== Rhodotorula toruloides RHTO_07747 (Alternative oxidase) ==

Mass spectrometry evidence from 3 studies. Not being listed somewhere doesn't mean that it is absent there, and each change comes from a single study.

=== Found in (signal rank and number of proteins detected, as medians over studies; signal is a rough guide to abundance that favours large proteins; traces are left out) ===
- cultured cells; rank 520 of 2800 (3 studies, 180 to 720)

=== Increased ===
- 120 h stationary phase vs 48 h exponential phase, in Rhodotorula toruloides cells grown on xylose in batch bioreactors: 1.5× (n=3)
- 168 h late stationary phase vs 48 h exponential phase, in Rhodotorula toruloides cells grown on xylose in batch bioreactors: 1.5× (n=3)

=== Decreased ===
- xylose vs glucose as carbon source, exponential phase, in Rhodotorula toruloides CCT 7815 cells grown in batch bioreactors in chemically defined mineral medium: 6.8× (n=2)